Title: Bos taurus NDUFA10 NADH dehydrogenase [ubiquinone] 1 alpha subcomplex subunit 10, mitochondrial

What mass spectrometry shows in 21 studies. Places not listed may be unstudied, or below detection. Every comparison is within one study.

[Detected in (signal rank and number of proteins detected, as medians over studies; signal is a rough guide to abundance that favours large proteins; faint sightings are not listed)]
  sperm — rank 310 of 1700 (3 studies, 300 to 380)
  kidney — rank 720 of 5200 (1 study)
  cerebral cortex — rank 350 of 1200 (1 study)
  longissimus thoracis muscle — rank 280 of 600 (1 study)
  granulosa cells — rank 770 of 4100 (1 study)
  arcuate nucleus — rank 810 of 4300 (1 study)
  skeletal muscle — rank 390 of 940 (1 study)
  embryo — rank 540 of 1700 (1 study)
  myoblasts — rank 1100 of 4800 (1 study)
  4-6 cell embryo — rank 660 of 1600 (1 study)
  blastocyst — rank 820 of 2200 (2 studies, 730 to 910)
  8-12 cell embryo — rank 710 of 1600 (1 study)
  anterior pituitary — rank 1300 of 3800 (1 study)
  cumulus cells — rank 1000 of 2100 (1 study)
  testis — rank 1500 of 4400 (1 study)
  rumen epithelium — rank 1400 of 3000 (1 study)

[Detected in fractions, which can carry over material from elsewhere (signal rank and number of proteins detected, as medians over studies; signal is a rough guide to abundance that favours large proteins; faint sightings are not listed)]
  heart, mitochondria — rank 33 of 3500 (1 study)
  retinal rod outer segment discs, membranes — rank 110 of 380 (1 study)
  rod outer segments, membranes — rank 690 of 2900 (1 study)

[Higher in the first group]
  conventional differentiation medium vs undifferentiated myoblasts in myoblast medium [primary bovine myoblast lines derived from skeletal muscle and expanded in culture]: 1.4x (n=2)

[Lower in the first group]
  pregnancy month >7 vs month 1-2 [corpus luteum of German Fleckvieh dairy cows]: 1.7x (n=8)